SCO1463 – Putative transcriptional regulator in Streptomyces coelicolor

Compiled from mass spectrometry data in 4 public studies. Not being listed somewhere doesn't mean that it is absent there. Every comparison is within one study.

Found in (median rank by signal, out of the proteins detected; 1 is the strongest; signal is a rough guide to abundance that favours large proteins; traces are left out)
cultured cells; rank 1100 of 1900 (4 studies, 660 to 1200)

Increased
mycelium of Streptomyces coelicolor M145 from batch fermentations; 41 h vs 29 h after inoculation (after vs before phosphate depletion): 3.3-fold (n=3)
mycelium of Streptomyces coelicolor M1152 from batch fermentations; 65 h vs 33 h after inoculation (after vs before phosphate depletion): 6.3-fold (n=3)